# rpoA DNA-directed RNA polymerase subunit alpha in Vibrio parahaemolyticus [Q87SZ0]

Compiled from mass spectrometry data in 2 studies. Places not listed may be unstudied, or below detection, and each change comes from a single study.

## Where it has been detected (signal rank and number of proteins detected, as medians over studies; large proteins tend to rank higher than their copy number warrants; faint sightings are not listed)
* cultured cells [#36 of 2200 (1 study)]
* biofilm [#76 of 1600 (1 study)]

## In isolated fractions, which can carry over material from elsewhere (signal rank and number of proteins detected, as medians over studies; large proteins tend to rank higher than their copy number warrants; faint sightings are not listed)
* cultured cells, culture medium [#100 of 790 (1 study)]

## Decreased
* Δhcp2 (inactive T6SS2) vs hcp2 intact, both Δhcp1 [culture medium of Vibrio parahaemolyticus RIMD 2210633 Δhcp1 expressing TfoX, grown in LB with arabinose]: 2.1× (n=3)